**Klc1 Uncharacterized protein in Cavia porcellus**

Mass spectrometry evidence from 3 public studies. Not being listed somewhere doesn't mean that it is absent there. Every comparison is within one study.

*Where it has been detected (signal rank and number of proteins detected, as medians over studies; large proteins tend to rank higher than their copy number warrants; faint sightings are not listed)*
retina  #570 of 6600 (1 study)
cochlea  #280 of 1300 (1 study)
choroid  #910 of 6700 (1 study)
sclera  #1200 of 6100 (1 study)

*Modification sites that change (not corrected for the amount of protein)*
S521 phosphorylation (XP_013000411.1): aortic constriction plus isoproterenol heart failure vs sham control, in left ventricle free wall of guinea pig hearts: 1.4× higher (n=4)